**Plasmodium falciparum PF3D7_0808300 (Ubiquitin regulatory protein, putative) [Q8IAS1]**

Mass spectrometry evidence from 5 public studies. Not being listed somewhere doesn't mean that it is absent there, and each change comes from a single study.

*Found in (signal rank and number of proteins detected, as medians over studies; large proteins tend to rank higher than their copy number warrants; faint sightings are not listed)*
• stage V gametocytes: #580 of 2300 (1 study)
• cultured cells: #1400 of 3800 (2 studies, 860 to 1900)
• asexual blood stage (Plasmodium falciparum with Homo sapiens): #2300 of 5900 (1 study)
• cultured cells (Plasmodium falciparum with Homo sapiens): #1600 of 2500 (1 study)